## CL 62:2

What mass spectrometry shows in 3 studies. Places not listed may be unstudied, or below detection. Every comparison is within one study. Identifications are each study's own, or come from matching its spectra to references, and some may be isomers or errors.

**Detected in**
  BT-549 cells (Homo sapiens)	1 study
  cultured cells (Mycoplasma mycoides)	1 study
  cultured cells (Streptococcus pyogenes)	1 study

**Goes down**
  human BT-549 breast cancer cells; ACSL1 siRNA vs non-targeting siRNA, both with vehicle: 1.7x (n=3)
  Streptococcus pyogenes M28PF1 cultures in THY medium; FabT mutant vs wild type, grown in THY: 5.7x (n=4)
  Streptococcus pyogenes M28PF1 cultures in THY-Tween medium; FabT mutant vs wild type, grown in THY-Tween: 19x (n=4)